**Protein content of human HEK293T cells expressing catalytically dead PspCas13b with a non-targeting crRNA and a BCR-ABL1 p190–eGFP reporter [1-479 of 3359]**

Catalytically dead PspCas13b (dPspCas13b) carries mutations in its HEPN nuclease domains. It can still bind RNA matched by its crRNA but cannot cut it. HEK293T cells were transfected with dPspCas13b, a non-targeting crRNA and a BCR-ABL1 p190 fusion transcript carrying eGFP. This is a control condition for showing that silencing depends on the nuclease activity.

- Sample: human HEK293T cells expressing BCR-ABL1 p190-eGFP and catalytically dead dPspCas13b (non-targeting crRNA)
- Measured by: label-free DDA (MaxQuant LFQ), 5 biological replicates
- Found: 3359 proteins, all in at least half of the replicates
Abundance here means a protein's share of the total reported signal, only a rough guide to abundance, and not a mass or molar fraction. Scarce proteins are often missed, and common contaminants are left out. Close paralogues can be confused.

H2AC14/H2AC12/H2AC11/… (Histone H2A type 1-J): 5.4%; H2BC14/H2BC15/H2BC9/… (Histone H2B type 1-M): 3.7%; H4C1 (Histone H4): 3.4%; CSE1L (Exportin-2): 3.2%; H3C15 (Histone H3.2): 2.7%; ACTG1 (Actin, cytoplasmic 2): 2.1%; GAPDH (Glyceraldehyde-3-phosphate dehydrogenase): 1.3%; EEF1A1/EEF1A1P5 (Elongation factor 1-alpha 1): 1.1%; DPYSL5 (Dihydropyrimidinase-related protein 5): 1.1%; HSP90AA1 (Heat shock protein HSP 90-alpha): 0.98%; H1-4 (Histone H1.4): 0.91%.
TUBA1B (Tubulin alpha-1B chain): 0.87%; NPM1 (Nucleophosmin): 0.87%; PPIA (Peptidyl-prolyl cis-trans isomerase A): 0.83%; RPS27A/UBC (Ubiquitin-ribosomal protein eS31 fusion protein): 0.82%; ACTC1/ACTG2/ACTA2/… (Actin, alpha cardiac muscle 1): 0.72%; HSPA1B/HSPA1A (Heat shock 70 kDa protein 1B): 0.67%; TUBB4B (Tubulin beta-4B chain): 0.66%; ENO1 (Alpha-enolase): 0.63%; TUBB (Tubulin beta chain): 0.48%; HSPA6 (Heat shock 70 kDa protein 6): 0.4%, found in 4 of 5; HSPA8 (Heat shock cognate 71 kDa protein): 0.39%.
PRDX1 (Peroxiredoxin-1): 0.37%; H2BC21/H2BC3/H2BC17/… (Histone H2B type 2-E): 0.37%; HNRNPK (Heterogeneous nuclear ribonucleoprotein K): 0.37%; LDHA (L-lactate dehydrogenase A chain): 0.36%; NCL (Nucleolin): 0.35%; TPI1 (Triosephosphate isomerase): 0.35%; H3-7 (Histone H3-7): 0.35%; HNRNPA1 (Heterogeneous nuclear ribonucleoprotein A1): 0.34%; RPL4 (Large ribosomal subunit protein uL4): 0.34%; MDH2 (Malate dehydrogenase, mitochondrial): 0.34%; PTBP1 (Polypyrimidine tract-binding protein 1): 0.33%.
HNRNPA2B1 (Heterogeneous nuclear ribonucleoproteins A2/B1): 0.33%; CFL1 (Cofilin-1): 0.32%; HSP90AB1 (Heat shock protein HSP 90-beta): 0.31%; PBK (Lymphokine-activated killer T-cell-originated protein kinase): 0.31%; ALDOA (Fructose-bisphosphate aldolase A): 0.31%; RPS7 (Small ribosomal subunit protein eS7): 0.31%; HSPE1 (10 kDa heat shock protein, mitochondrial): 0.3%; EEF2 (Elongation factor 2): 0.29%; CCDC51 (Mitochondrial potassium channel): 0.29%; CKB (Creatine kinase B-type): 0.29%; HSPD1 (60 kDa heat shock protein, mitochondrial): 0.29%.
H2AZ2/H2AZ1 (Histone H2A.V): 0.29%; SET (Protein SET): 0.28%; PFN1 (Profilin-1): 0.28%; HNRNPU (Heterogeneous nuclear ribonucleoprotein U): 0.27%; PKM (Pyruvate kinase PKM): 0.26%; GSTP1 (Glutathione S-transferase P): 0.26%; RPS6 (Small ribosomal subunit protein eS6): 0.25%; HMGB1/HMGB1P1 (High mobility group protein B1): 0.25%; NME2 (Nucleoside diphosphate kinase B): 0.25%; SLC25A5 (ADP/ATP translocase 2): 0.25%; RPS2 (Small ribosomal subunit protein uS5): 0.25%.
RAN (GTP-binding nuclear protein Ran): 0.25%; HNRNPC (Heterogeneous nuclear ribonucleoprotein C): 0.25%; SRP72 (Signal recognition particle subunit SRP72): 0.24%; IPO4 (Importin-4): 0.24%; PARP1 (Poly [ADP-ribose] polymerase 1): 0.24%; PGK1 (Phosphoglycerate kinase 1): 0.24%; LDHB (L-lactate dehydrogenase B chain): 0.24%; PSMD11 (26S proteasome non-ATPase regulatory subunit 11): 0.22%; H3-3A/H3-5 (Histone H3.3): 0.22%; EIF4A1 (Eukaryotic initiation factor 4A-I): 0.22%; RPS5 (Small ribosomal subunit protein uS7): 0.21%.
TXN (Thioredoxin): 0.21%; TUBB8/TUBB8B (Tubulin beta-8 chain): 0.21%; TUBB2B (Tubulin beta-2B chain): 0.2%; YWHAZ (14-3-3 protein zeta/delta): 0.19%; RANBP1 (Ran-specific GTPase-activating protein): 0.19%; EIF5A/EIF5AL1 (Eukaryotic translation initiation factor 5A-1): 0.19%; RPL7 (Large ribosomal subunit protein uL30): 0.18%; PGAM1 (Phosphoglycerate mutase 1): 0.18%; VIM (Vimentin): 0.18%; RPS4X (Small ribosomal subunit protein eS4, X isoform): 0.17%; CYCS (Cytochrome c): 0.17%.
PHB1 (Prohibitin 1): 0.17%; HNRNPD (Heterogeneous nuclear ribonucleoprotein D0): 0.16%; PHGDH (D-3-phosphoglycerate dehydrogenase): 0.16%; HNRNPH1 (Heterogeneous nuclear ribonucleoprotein H): 0.16%; SRSF3 (Serine/arginine-rich splicing factor 3): 0.16%; RPL10A (Large ribosomal subunit protein uL1): 0.16%; YWHAE (14-3-3 protein epsilon): 0.16%; PHB2 (Prohibitin-2): 0.15%; SERBP1 (SERPINE1 mRNA-binding protein 1): 0.15%; RPS13 (Small ribosomal subunit protein uS15): 0.15%; GANAB (Neutral alpha-glucosidase AB): 0.15%.
EEF1G (Elongation factor 1-gamma): 0.15%; RPL6 (Large ribosomal subunit protein eL6): 0.15%; RACK1 (Small ribosomal subunit protein RACK1): 0.15%; RPS11 (Small ribosomal subunit protein uS17): 0.14%; RPL10 (Large ribosomal subunit protein uL16): 0.14%; DDX21 (Nucleolar RNA helicase 2): 0.14%; SUMO2 (Small ubiquitin-related modifier 2): 0.14%; MIF (Macrophage migration inhibitory factor): 0.14%; RPS18 (Small ribosomal subunit protein uS13): 0.14%; CCT3 (T-complex protein 1 subunit gamma): 0.14%; ATP5F1B (ATP synthase F(1) complex subunit beta, mitochondrial): 0.14%.
RPL38 (Large ribosomal subunit protein eL38): 0.13%; RPL27A (Large ribosomal subunit protein uL15): 0.13%; FUS (RNA-binding protein FUS): 0.13%; RPL7A (Large ribosomal subunit protein eL8): 0.13%; PRDX2 (Peroxiredoxin-2): 0.13%; RPL27 (Large ribosomal subunit protein eL27): 0.13%; RPS9 (Small ribosomal subunit protein uS4): 0.13%; RPS3 (Small ribosomal subunit protein uS3): 0.13%; RPS16 (Small ribosomal subunit protein uS9): 0.13%; RPS20 (Small ribosomal subunit protein uS10): 0.13%; CCT4 (T-complex protein 1 subunit delta): 0.13%.
RPL12 (Large ribosomal subunit protein uL11): 0.13%; RPL11 (Large ribosomal subunit protein uL5): 0.13%; RPS3A (Small ribosomal subunit protein eS1): 0.13%; TBCA (Tubulin-specific chaperone A): 0.13%; CCT2 (T-complex protein 1 subunit beta): 0.13%; UBE2O ((E3-independent) E2 ubiquitin-conjugating enzyme): 0.13%; RPL14 (Large ribosomal subunit protein eL14): 0.13%; H1-2 (Histone H1.2): 0.13%; C1QBP (Complement component 1 Q subcomponent-binding protein, mitochondrial): 0.12%; PTGES3 (Prostaglandin E synthase 3): 0.12%; RPL17 (Large ribosomal subunit protein uL22): 0.12%.
TKT (Transketolase): 0.12%; NUDT4B/NUDT4 (Diphosphoinositol polyphosphate phosphohydrolase NUDT4B): 0.12%; RPS24 (Small ribosomal subunit protein eS24): 0.12%; MATR3 (Matrin-3): 0.12%; ARF1/ARF3 (ADP-ribosylation factor 1): 0.12%; CCT7 (T-complex protein 1 subunit eta): 0.12%; RPL21 (Large ribosomal subunit protein eL21): 0.12%; GPI (Glucose-6-phosphate isomerase): 0.11%; RPL18 (Large ribosomal subunit protein eL18): 0.11%; RPS23 (Small ribosomal subunit protein uS12): 0.11%; RPSA/RPSA2 (Small ribosomal subunit protein uS2): 0.11%.
ATP5F1A (ATP synthase F(1) complex subunit alpha, mitochondrial): 0.11%; RPS25 (Small ribosomal subunit protein eS25): 0.11%; RPL23A (Large ribosomal subunit protein uL23): 0.11%; SNRPD1 (Small nuclear ribonucleoprotein Sm D1): 0.11%; CCT5 (T-complex protein 1 subunit epsilon): 0.11%; CA2 (Carbonic anhydrase 2): 0.11%; HNRNPA3 (Heterogeneous nuclear ribonucleoprotein A3): 0.11%; SFPQ (Splicing factor, proline- and glutamine-rich): 0.11%; CACYBP (Calcyclin-binding protein): 0.11%; RPLP0/RPLP0P6 (Large ribosomal subunit protein uL10): 0.11%; PCNA (Proliferating cell nuclear antigen): 0.11%.
PAICS (Bifunctional phosphoribosylaminoimidazole carboxylase/phosphoribosylaminoimidazole succinocarboxamide synthetase): 0.11%; INTS7 (Integrator complex subunit 7): 0.11%; RPS8 (Small ribosomal subunit protein eS8): 0.11%; RPS12 (Small ribosomal subunit protein eS12): 0.11%; RPS15A (Small ribosomal subunit protein uS8): 0.11%; RPL13 (Large ribosomal subunit protein eL13): 0.11%; SRSF7 (Serine/arginine-rich splicing factor 7): 0.11%; TTN (Titin): 0.11%; DDX5 (Probable ATP-dependent RNA helicase DDX5): 0.11%; RPS10 (Small ribosomal subunit protein eS10): 0.1%; UBA1 (Ubiquitin-like modifier-activating enzyme 1): 0.1%.
ANP32A (Acidic leucine-rich nuclear phosphoprotein 32 family member A): 0.1%; RPL22 (Large ribosomal subunit protein eL22): 0.1%; PDIA3 (Protein disulfide-isomerase A3): 0.1%; RPL35 (Large ribosomal subunit protein uL29): 0.1%; RPS19 (Small ribosomal subunit protein eS19): 0.1%; ARID2 (AT-rich interactive domain-containing protein 2): 0.1%; RPL31 (Large ribosomal subunit protein eL31): 0.1%; H2AX (Histone H2AX): 0.1%; HSPA9 (Stress-70 protein, mitochondrial): 0.099%; SNRPD2 (Small nuclear ribonucleoprotein Sm D2): 0.098%; RBBP7 (Histone-binding protein RBBP7): 0.098%.
PA2G4 (Proliferation-associated protein 2G4): 0.098%; H2AC6/H2AC25/H2AC4 (Histone H2A type 1-C): 0.097%; RPL5 (Large ribosomal subunit protein uL18): 0.096%; PRDX6 (Peroxiredoxin-6): 0.096%; ILF2 (Interleukin enhancer-binding factor 2): 0.095%; ANXA5 (Annexin A5): 0.095%; HSPA5 (Endoplasmic reticulum chaperone BiP): 0.095%; HNRNPF (Heterogeneous nuclear ribonucleoprotein F): 0.094%; PPIB (Peptidyl-prolyl cis-trans isomerase B): 0.094%; TCP1 (T-complex protein 1 subunit alpha): 0.093%; DDX39B (Spliceosome RNA helicase DDX39B): 0.093%.
RPL23 (Large ribosomal subunit protein uL14): 0.092%; PPA1 (Inorganic pyrophosphatase): 0.092%; RPL3 (Large ribosomal subunit protein uL3): 0.092%; SYNCRIP (Heterogeneous nuclear ribonucleoprotein Q): 0.092%; RPS15 (Small ribosomal subunit protein uS19): 0.092%; XRCC6 (X-ray repair cross-complementing protein 6): 0.091%; KPNB1 (Importin subunit beta-1): 0.091%; HSP90B1 (Endoplasmin): 0.091%; CANX (Calnexin): 0.091%; SNRPD3 (Small nuclear ribonucleoprotein Sm D3): 0.09%; GLO1 (Lactoylglutathione lyase): 0.09%.
RPL30 (Large ribosomal subunit protein eL30): 0.09%; RPL15 (Large ribosomal subunit protein eL15): 0.09%; RPL13A (Large ribosomal subunit protein uL13): 0.089%; RPS14 (Small ribosomal subunit protein uS11): 0.089%; NACA (Nascent polypeptide-associated complex subunit alpha): 0.089%; RPL18A (Large ribosomal subunit protein eL20): 0.088%; SOD1 (Superoxide dismutase [Cu-Zn]): 0.088%; PLS3 (Plastin-3): 0.087%; DHX9 (ATP-dependent RNA helicase A): 0.087%; ATP5PD (ATP synthase peripheral stalk subunit d, mitochondrial): 0.087%; FASN (Fatty acid synthase): 0.085%.
HNRNPAB (Heterogeneous nuclear ribonucleoprotein A/B): 0.085%; RPS26/RPS26P11 (Small ribosomal subunit protein eS26): 0.085%; LAP3 (Cytosol aminopeptidase): 0.084%; YWHAQ (14-3-3 protein theta): 0.084%; NAP1L1 (Nucleosome assembly protein 1-like 1): 0.083%; BTF3 (Transcription factor BTF3): 0.083%; ALYREF (THO complex subunit 4): 0.083%; SSB (Lupus La protein): 0.082%; GART (Trifunctional purine biosynthetic protein adenosine-3): 0.082%; PCBP2 (Poly(rC)-binding protein 2): 0.081%; PARK7 (Parkinson disease protein 7): 0.081%.
PRKDC (DNA-dependent protein kinase catalytic subunit): 0.081%; SRSF2 (Serine/arginine-rich splicing factor 2): 0.08%; PSAT1 (Phosphoserine aminotransferase): 0.079%; CCT6A (T-complex protein 1 subunit zeta): 0.079%; HNRNPM (Heterogeneous nuclear ribonucleoprotein M): 0.078%; GOT2 (Aspartate aminotransferase, mitochondrial): 0.078%; FAU (Ubiquitin-like FUBI-ribosomal protein eS30 fusion protein): 0.078%; TAGLN2 (Transgelin-2): 0.077%; RPL24 (Large ribosomal subunit protein eL24): 0.077%; SSBP1 (Single-stranded DNA-binding protein, mitochondrial): 0.077%; VDAC2 (Non-selective voltage-gated ion channel VDAC2): 0.077%.
RBBP4 (Histone-binding protein RBBP4): 0.077%; RPL29 (Large ribosomal subunit protein eL29): 0.076%; PRDX3 (Thioredoxin-dependent peroxide reductase, mitochondrial): 0.076%; PABPC1 (Polyadenylate-binding protein 1): 0.076%; AK2 (Adenylate kinase 2, mitochondrial): 0.076%; HELLS (Lymphoid-specific helicase): 0.076%; RPL8 (Large ribosomal subunit protein uL2): 0.075%; VDAC1 (Non-selective voltage-gated ion channel VDAC1): 0.075%; RAB6A (Ras-related protein Rab-6A): 0.074%; HNRNPL (Heterogeneous nuclear ribonucleoprotein L): 0.074%; RPL9 (Large ribosomal subunit protein uL6): 0.074%.
RPS21 (Small ribosomal subunit protein eS21): 0.073%; TPM3 (Tropomyosin 3): 0.073%; HMGN1 (Non-histone chromosomal protein HMG-14): 0.073%; TUFM (Elongation factor Tu, mitochondrial): 0.073%; STMN1 (Stathmin): 0.073%; LMNB1 (Lamin-B1): 0.073%; CLTC (Clathrin heavy chain 1): 0.072%; NONO (Non-POU domain-containing octamer-binding protein): 0.072%; EEF1B2 (Elongation factor 1-beta): 0.072%; XRCC5 (X-ray repair cross-complementing protein 5): 0.072%; CS (Citrate synthase, mitochondrial): 0.072%.
RPL26 (Large ribosomal subunit protein uL24): 0.071%; GDI2 (Rab GDP dissociation inhibitor beta): 0.071%; YBX1 (Y-box-binding protein 1): 0.071%; APEX1 (DNA repair nuclease/redox regulator APEX1): 0.071%; CCT8 (T-complex protein 1 subunit theta): 0.07%; RPL36 (Large ribosomal subunit protein eL36): 0.07%; RPL22L1 (Ribosomal protein eL22-like): 0.07%; RPL34 (Large ribosomal subunit protein eL34): 0.07%; VPS16 (Vacuolar protein sorting-associated protein 16 homolog): 0.069%; FBL (rRNA 2'-O-methyltransferase fibrillarin): 0.069%; RBMX (RNA-binding motif protein, X chromosome): 0.069%.
TPT1 (Translationally-controlled tumor protein): 0.068%; PEBP1 (Phosphatidylethanolamine-binding protein 1): 0.068%; RSF1 (Remodeling and spacing factor 1): 0.068%; SNRPE (Small nuclear ribonucleoprotein E): 0.067%; RAB10 (Ras-related protein Rab-10): 0.067%; RPS17 (Small ribosomal subunit protein eS17): 0.067%; RPL32 (Large ribosomal subunit protein eL32): 0.067%; ADSL (Adenylosuccinate lyase): 0.067%; AHCY (Adenosylhomocysteinase): 0.066%; ACLY (ATP-citrate synthase): 0.066%; ACTN4 (Alpha-actinin-4): 0.066%.
EEA1 (Early endosome antigen 1): 0.065%; YBX3 (Y-box-binding protein 3): 0.064%; SRSF6 (Serine/arginine-rich splicing factor 6): 0.064%; RPL35A (Large ribosomal subunit protein eL33): 0.064%; ALDOC (Fructose-bisphosphate aldolase C): 0.064%; PCBP1 (Poly(rC)-binding protein 1): 0.064%; ST13/ST13P4/ST13P5 (Hsc70-interacting protein): 0.063%; CTBP2 (C-terminal-binding protein 2): 0.062%; STIP1 (Stress-induced-phosphoprotein 1): 0.062%; PSMA1 (Proteasome subunit alpha type-1): 0.062%; U2AF2 (Splicing factor U2AF 65 kDa subunit): 0.061%.
MRPL37 (Large ribosomal subunit protein mL37): 0.061%; HNRNPR (Heterogeneous nuclear ribonucleoprotein R): 0.061%; PRDX4 (Peroxiredoxin-4): 0.061%; AKR1B1 (Aldo-keto reductase family 1 member B1): 0.061%; MSN (Moesin): 0.06%; ANXA2/ANXA2P2 (Annexin A2): 0.06%; PSMB6 (Proteasome subunit beta type-6): 0.06%; TRIM28 (Transcription intermediary factor 1-beta): 0.06%; IMPDH2 (Inosine-5'-monophosphate dehydrogenase 2): 0.06%; PPP1CA (Serine/threonine-protein phosphatase PP1-alpha catalytic subunit): 0.059%; HPRT1 (Hypoxanthine-guanine phosphoribosyltransferase): 0.058%.
HMGB2 (High mobility group protein B2): 0.057%; CALR (Calreticulin): 0.057%; SLC25A3 (Solute carrier family 25 member 3): 0.057%; CSTB (Cystatin-B): 0.057%; EEF1D (Elongation factor 1-delta): 0.057%; PDIA6 (Protein disulfide-isomerase A6): 0.056%; RPL36AL/RPL36A (Ribosomal protein eL42-like): 0.056%; SATB2/SATB1 (DNA-binding protein SATB2): 0.056%, found in 4 of 5; PMPCA (Mitochondrial-processing peptidase subunit alpha): 0.056%; RPL19 (Large ribosomal subunit protein eL19): 0.055%; RPL28 (Large ribosomal subunit protein eL28): 0.055%.
PRPF19 (Pre-mRNA-processing factor 19): 0.055%; SNRPN/SNRPB (Small nuclear ribonucleoprotein-associated protein N): 0.055%; H2AC18/H2AC20 (Histone H2A type 2-A): 0.054%; ACAT1 (Acetyl-CoA acetyltransferase, mitochondrial): 0.054%; KHDRBS1 (KH domain-containing, RNA-binding, signal transduction-associated protein 1): 0.054%; RPS28 (Small ribosomal subunit protein eS28): 0.052%; XPO1 (Exportin-1): 0.052%; RSL1D1 (Ribosomal L1 domain-containing protein 1): 0.052%; PRPS1 (Ribose-phosphate pyrophosphokinase 1): 0.052%; SRSF1 (Serine/arginine-rich splicing factor 1): 0.052%; FKBP1A (Peptidyl-prolyl cis-trans isomerase FKBP1A): 0.051%.
RPS29 (Small ribosomal subunit protein uS14): 0.051%; RPS27 (Small ribosomal subunit protein eS27): 0.051%; SLC25A6 (ADP/ATP translocase 3): 0.051%; FKBP4 (Peptidyl-prolyl cis-trans isomerase FKBP4): 0.051%; HMGN2 (Non-histone chromosomal protein HMG-17): 0.051%; CAND1 (Cullin-associated NEDD8-dissociated protein 1): 0.051%; SNRPA (U1 small nuclear ribonucleoprotein A): 0.051%; EIF1AX/EIF1AY (Eukaryotic translation initiation factor 1A, X-chromosomal): 0.051%; NME1 (Nucleoside diphosphate kinase A): 0.05%; COX4I1 (Cytochrome c oxidase subunit 4 isoform 1, mitochondrial): 0.05%; APRT (Adenine phosphoribosyltransferase): 0.05%.
SF3B1 (Splicing factor 3B subunit 1): 0.049%; PRPF8 (Pre-mRNA-processing-splicing factor 8): 0.049%; ARHGDIA (Rho GDP-dissociation inhibitor 1): 0.049%; MDN1 (Midasin): 0.049%; TMPO (Lamina-associated polypeptide 2, isoform alpha): 0.049%; ANP32B (Acidic leucine-rich nuclear phosphoprotein 32 family member B): 0.049%; EIF1 (Eukaryotic translation initiation factor 1): 0.048%; HARS1 (Histidine--tRNA ligase, cytoplasmic): 0.048%; ANP32E (Acidic leucine-rich nuclear phosphoprotein 32 family member E): 0.048%; MACROH2A1 (Core histone macro-H2A.1): 0.048%; UBE2D3 (Ubiquitin-conjugating enzyme E2 D3): 0.047%.
SERPINH1 (Serpin H1): 0.047%; HNRNPDL (Heterogeneous nuclear ribonucleoprotein D-like): 0.046%; HINT1 (Adenosine 5'-monophosphoramidase HINT1): 0.046%; DHX15 (ATP-dependent RNA helicase DHX15): 0.046%; EIF3C/EIF3CL (Eukaryotic translation initiation factor 3 subunit C): 0.046%; TUBA1A/TUBA3D/TUBA3C (Tubulin alpha-1A chain): 0.046%; IPO5 (Importin-5): 0.046%; BCAP31 (B-cell receptor-associated protein 31): 0.046%; EIF5B (Eukaryotic translation initiation factor 5B): 0.046%; MORF4L1 (Mortality factor 4-like protein 1): 0.045%; ILF3 (Interleukin enhancer-binding factor 3): 0.045%.
UBE2L3/UBE2L5 (Ubiquitin-conjugating enzyme E2 L3): 0.045%; PRMT1 (Protein arginine N-methyltransferase 1): 0.045%; SYNE1 (Nesprin-1): 0.045%; DDX3X (ATP-dependent RNA helicase DDX3X): 0.045%; CBS (Cystathionine beta-synthase): 0.045%; HSPA4 (Heat shock 70 kDa protein 4): 0.044%; BSG (Basigin): 0.044%; KHSRP (Far upstream element-binding protein 2): 0.044%; PGD (6-phosphogluconate dehydrogenase, decarboxylating): 0.044%; TRA2B (Transformer-2 protein homolog beta): 0.044%; PSMA7 (Proteasome subunit alpha type-7): 0.043%.
MDH1 (Malate dehydrogenase, cytoplasmic): 0.043%; NASP (Nuclear autoantigenic sperm protein): 0.043%; LRRC59 (Leucine-rich repeat-containing protein 59): 0.043%; RPLP2 (Large ribosomal subunit protein P2): 0.043%; PSMA5 (Proteasome subunit alpha type-5): 0.043%; DDX17 (Probable ATP-dependent RNA helicase DDX17): 0.043%; YARS1 (Tyrosine--tRNA ligase, cytoplasmic): 0.043%; UCHL1 (Ubiquitin carboxyl-terminal hydrolase isozyme L1): 0.043%; ALDH18A1 (Delta-1-pyrroline-5-carboxylate synthase): 0.043%; OLA1 (Obg-like ATPase 1): 0.042%; MTHFD1 (C-1-tetrahydrofolate synthase, cytoplasmic): 0.042%.
RCC1 (Regulator of chromosome condensation): 0.042%; MYH9 (Myosin-9): 0.042%; CHORDC1 (Cysteine and histidine-rich domain-containing protein 1): 0.042%; PSMA6 (Proteasome subunit alpha type-6): 0.042%; P4HB (Protein disulfide-isomerase): 0.042%; EML4 (Echinoderm microtubule-associated protein-like 4): 0.041%; NAMPT (Nicotinamide phosphoribosyltransferase): 0.041%; STRAP (Serine-threonine kinase receptor-associated protein): 0.041%; CDK1 (Cyclin-dependent kinase 1): 0.041%; MAGOH/MAGOHB (Protein mago nashi homolog): 0.041%; PSMA2 (Proteasome subunit alpha type-2): 0.04%.
RPL37A (Large ribosomal subunit protein eL43): 0.04%; PPP2R1A (Serine/threonine-protein phosphatase 2A 65 kDa regulatory subunit A alpha isoform): 0.04%; NUDT21 (Cleavage and polyadenylation specificity factor subunit 5): 0.04%; G3BP1 (Ras GTPase-activating protein-binding protein 1): 0.04%; KPNA2 (Importin subunit alpha-1): 0.04%; MTHFD2 (Bifunctional methylenetetrahydrofolate dehydrogenase/cyclohydrolase, mitochondrial): 0.04%; RPN1 (Dolichyl-diphosphooligosaccharide--protein glycosyltransferase subunit 1): 0.039%; HNRNPUL1 (Heterogeneous nuclear ribonucleoprotein U-like protein 1): 0.039%; RUVBL2 (RuvB-like 2): 0.039%; RUVBL1 (RuvB-like 1): 0.039%; HMGB3 (High mobility group protein B3): 0.039%.
HSP90AB2P (Putative heat shock protein HSP 90-beta 2): 0.039%; ANXA6 (Annexin A6): 0.039%; DDT/DDTL (D-dopachrome decarboxylase): 0.038%; YWHAG (14-3-3 protein gamma): 0.038%; VDAC3 (Non-selective voltage-gated ion channel VDAC3): 0.038%; SNRPG/SNRPGP15 (Small nuclear ribonucleoprotein G): 0.038%; FKBP3 (Peptidyl-prolyl cis-trans isomerase FKBP3): 0.038%; SHMT2 (Serine hydroxymethyltransferase, mitochondrial): 0.038%; ATP1A1 (Sodium/potassium-transporting ATPase subunit alpha-1): 0.038%; EIF4A3 (Eukaryotic initiation factor 4A-III): 0.038%; SND1 (Staphylococcal nuclease domain-containing protein 1): 0.037%.
TALDO1 (Transaldolase): 0.037%; HDGF (Hepatoma-derived growth factor): 0.037%; IRS4 (Insulin receptor substrate 4): 0.037%; TXNDC5 (Thioredoxin domain-containing protein 5): 0.037%; PDIA4 (Protein disulfide-isomerase A4): 0.037%; UBE2V2 (Ubiquitin-conjugating enzyme E2 variant 2): 0.037%; DARS1 (Aspartate--tRNA ligase, cytoplasmic): 0.037%; SDHA (Succinate dehydrogenase [ubiquinone] flavoprotein subunit, mitochondrial): 0.036%; PSMD7 (26S proteasome non-ATPase regulatory subunit 7): 0.036%; ESD (S-formylglutathione hydrolase): 0.036%; HNRNPH3 (Heterogeneous nuclear ribonucleoprotein H3): 0.036%.
EPRS1 (Bifunctional glutamate/proline--tRNA ligase): 0.036%; UQCRC2 (Cytochrome b-c1 complex subunit 2, mitochondrial): 0.036%; RAB1B (Ras-related protein Rab-1B): 0.036%; PRMT5 (Protein arginine N-methyltransferase 5): 0.036%; CKMT1A (Creatine kinase U-type, mitochondrial): 0.036%; MAT2A (S-adenosylmethionine synthase isoform type-2): 0.036%; DDB1 (DNA damage-binding protein 1): 0.035%; MYBBP1A (Myb-binding protein 1A): 0.035%; CBX3 (Chromobox protein homolog 3): 0.035%; EIF3L (Eukaryotic translation initiation factor 3 subunit L): 0.035%; RPN2 (Dolichyl-diphosphooligosaccharide--protein glycosyltransferase subunit 2): 0.035%.
YWHAH (14-3-3 protein eta): 0.035%; PABPC4 (Polyadenylate-binding protein 4): 0.035%; RBM3 (RNA-binding protein 3): 0.035%; EIF2S3/EIF2S3B (Eukaryotic translation initiation factor 2 subunit 3): 0.035%; DNAJA2 (DnaJ homolog subfamily A member 2): 0.035%; SMC2 (Structural maintenance of chromosomes protein 2): 0.035%; EIF6 (Eukaryotic translation initiation factor 6): 0.035%; TRAP1 (Heat shock protein 75 kDa, mitochondrial): 0.035%; TAF15 (TATA-binding protein-associated factor 2N): 0.034%; GARS1 (Glycine--tRNA ligase): 0.034%; IGF2BP1 (Insulin-like growth factor 2 mRNA-binding protein 1): 0.034%.
WARS1 (Tryptophan--tRNA ligase, cytoplasmic): 0.034%; HNRNPA0 (Heterogeneous nuclear ribonucleoprotein A0): 0.034%; EBP (3-beta-hydroxysteroid-Delta(8),Delta(7)-isomerase): 0.034%; PSIP1 (PC4 and SFRS1-interacting protein): 0.034%; SLC3A2 (Amino acid transporter heavy chain SLC3A2): 0.034%; RPA2 (Replication protein A 32 kDa subunit): 0.034%; NEDD8 (Ubiquitin-like protein NEDD8): 0.034%; TUBA1C (Tubulin alpha-1C chain): 0.034%; DYNLL1 (Dynein light chain 1, cytoplasmic): 0.034%; CALU (Calumenin): 0.034%; VCP (Transitional endoplasmic reticulum ATPase): 0.033%.
ATIC (Bifunctional purine biosynthesis protein ATIC): 0.033%; UQCRC1 (Cytochrome b-c1 complex subunit 1, mitochondrial): 0.033%; TNIK (TRAF2 and NCK-interacting protein kinase): 0.033%; PDCD5 (Programmed cell death protein 5): 0.033%; MT-CO2 (Cytochrome c oxidase subunit 2): 0.033%; SARS1 (Serine--tRNA ligase, cytoplasmic): 0.033%; MAPRE1 (Microtubule-associated protein RP/EB family member 1): 0.033%; SRSF9 (Serine/arginine-rich splicing factor 9): 0.033%; STOML2 (Stomatin-like protein 2, mitochondrial): 0.032%; ELAVL1 (ELAV-like protein 1): 0.032%; RRP9 (U3 small nucleolar RNA-interacting protein 2): 0.032%.
TPD52L2 (Tumor protein D54): 0.032%; PABPN1 (Polyadenylate-binding protein 2): 0.032%; GMPS (GMP synthase [glutamine-hydrolyzing]): 0.032%; TMA7/TMA7B (Translation machinery-associated protein 7): 0.032%; PSMA4 (Proteasome subunit alpha type-4): 0.032%; SRRM2 (Serine/arginine repetitive matrix protein 2): 0.032%; CYB5R3 (NADH-cytochrome b5 reductase 3): 0.032%; SRP14 (Signal recognition particle 14 kDa protein): 0.032%; SRM (Spermidine synthase): 0.031%; SUB1 (Activated RNA polymerase II transcriptional coactivator p15): 0.031%; LUC7L2 (Putative RNA-binding protein Luc7-like 2): 0.031%.
SUPT16H (FACT complex subunit SPT16): 0.031%; HDAC1 (Histone deacetylase 1): 0.031%; PSMC5 (26S proteasome regulatory subunit 8): 0.031%; LRPPRC (Leucine-rich PPR motif-containing protein, mitochondrial): 0.031%; KIF11 (Kinesin-like protein KIF11): 0.031%; GLUD1/GLUD2 (Glutamate dehydrogenase 1, mitochondrial): 0.031%; HSD17B4 (Peroxisomal multifunctional enzyme type 2): 0.031%; BCCIP (BRCA2 and CDKN1A-interacting protein): 0.031%; DYNC1H1 (Cytoplasmic dynein 1 heavy chain 1): 0.031%; EIF3A (Eukaryotic translation initiation factor 3 subunit A): 0.031%; SNRNP40 (U5 small nuclear ribonucleoprotein 40 kDa protein): 0.031%.
EIF3I (Eukaryotic translation initiation factor 3 subunit I): 0.03%; SPTAN1 (Spectrin alpha chain, non-erythrocytic 1): 0.03%; GSTM3 (Glutathione S-transferase Mu 3): 0.03%; ETFA (Electron transfer flavoprotein subunit alpha, mitochondrial): 0.03%; DNAJC8 (DnaJ homolog subfamily C member 8): 0.03%; SF3B3 (Splicing factor 3B subunit 3): 0.03%.

Histones, actin, GAPDH, elongation factor 1-alpha, tubulins and heat-shock chaperones dominate, as expected for cultured human cells. The stress-inducible Hsp70 family member HSPA6 is among the more abundant proteins, which may reflect stress from transfection. Exportin-2 and DPYSL5 rank high, in line with the neuronal-like features of HEK293 cells.